Title: RNA polymerase I-specific transcription initiation factor RRN6 (RRN6), Saccharomyces cerevisiae [P32786]

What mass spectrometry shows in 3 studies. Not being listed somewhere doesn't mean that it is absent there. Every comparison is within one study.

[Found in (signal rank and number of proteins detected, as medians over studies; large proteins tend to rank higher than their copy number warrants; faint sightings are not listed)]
* cultured cells  rank 2800 of 4500 (1 study)

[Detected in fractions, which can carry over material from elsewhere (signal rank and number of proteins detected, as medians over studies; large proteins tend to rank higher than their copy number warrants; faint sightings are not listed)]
* cultured cells, chromatin  rank 580 of 4300 (2 studies, 510 to 660)

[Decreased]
* Zeocin vs untreated, in wild-type cells, in chromatin fraction of alpha-factor G1-arrested Saccharomyces cerevisiae cells: 2.6-fold (n=3)